# XP_003127042.1 dnaJ homolog subfamily A member 2 in Sus scrofa

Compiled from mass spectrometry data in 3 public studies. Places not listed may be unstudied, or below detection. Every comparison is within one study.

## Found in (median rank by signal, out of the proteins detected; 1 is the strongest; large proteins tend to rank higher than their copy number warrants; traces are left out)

  muscle satellite cells — #720 of 2700 (1 study)
  skeletal muscle (upper arm) — #840 of 1600 (1 study)
  skeletal muscle — #900 of 1800 (2 studies, 860 to 940)
  skeletal muscle (thigh) — #950 of 1700 (1 study)
  heart — #970 of 1700 (1 study)